Camsap3, Calmodulin regulated spectrin-associated protein family, member 3 in Rattus norvegicus [D3ZXQ2]

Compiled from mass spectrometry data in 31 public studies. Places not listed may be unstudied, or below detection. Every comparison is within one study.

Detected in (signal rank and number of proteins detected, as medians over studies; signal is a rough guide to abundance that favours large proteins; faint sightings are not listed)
cultured neuronal cells; #1200 of 6300 (1 study)
INS-1 cells; #1200 of 5000 (1 study)
spinal cord; #1700 of 6700 (2 studies, 770 to 2600)
Sertoli cells; #1400 of 4400 (1 study)
cortical neurons; #1200 of 3300 (2 studies, 1000 to 1500)
medial amygdala; #1600 of 4500 (1 study)
spermatocytes; #1700 of 4300 (1 study)
neurointermediate lobe of pituitary; #2300 of 7400 (2 studies, 2100 to 2600)
cerebellum molecular layer; #2000 of 5100 (1 study)
frontal cortex; #2400 of 5800 (2 studies, 2100 to 2800)
medial prefrontal cortex; #2200 of 4500 (1 study)
cerebellar white matter; #2300 of 4900 (1 study)
heart primordium; #2900 of 7200 (1 study)
nucleus accumbens; #2600 of 5900 (2 studies, 2000 to 3200)
brain; #2700 of 6100 (2 studies, 2600 to 2700)
hippocampus; #2600 of 5200 (6 studies, 1300 to 3200)
INS-1E cells; #3900 of 10000 (1 study)
submandibular gland; #2600 of 4700 (1 study)
neocortex; #2200 of 3300 (1 study)
cerebral cortex; #2600 of 3900 (1 study)
kidney tubules; #3800 of 5900 (1 study)
kidney; #4500 of 7600 (2 studies, 4300 to 4700)

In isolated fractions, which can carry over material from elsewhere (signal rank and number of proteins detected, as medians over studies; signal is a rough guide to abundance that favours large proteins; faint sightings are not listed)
frontal cortex, synaptosomes; #1700 of 6700 (1 study)

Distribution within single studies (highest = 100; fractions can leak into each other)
fractions of INS-1E cells: cytoplasm 100, nucleus 48, whole 45, membranes 43

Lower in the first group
MCAO with 7 days reperfusion vs sham, in right cerebral cortex of adult rats: 1.9x (n=4)
MCAO with 14 days reperfusion vs sham, in right cerebral cortex of adult rats: 1.5x (n=4)

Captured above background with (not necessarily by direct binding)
wild-type 14-3-3 pull-down vs K49E mutant 14-3-3 pull-down, both with vehicle, in GST-14-3-3 epsilon pull-downs from cortical neuron lysate of embryonic rats: quantified only in WT vehicle (n=3)

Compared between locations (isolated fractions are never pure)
cytoplasm vs total lysate, in Rattus norvegicus INS-1E cells: 1.7x higher (n=3)

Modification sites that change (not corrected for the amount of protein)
S1094 phosphorylation (A0A0G2K5C0): cyclosporine A (3 days) vs saline vehicle, in kidney of Wistar rats: 2.3x higher (n=4)
S1094 phosphorylation (A0A0G2K5C0): tacrolimus vs DMSO/PEG vehicle, in kidney of Wistar rats: 1.7x higher (n=5)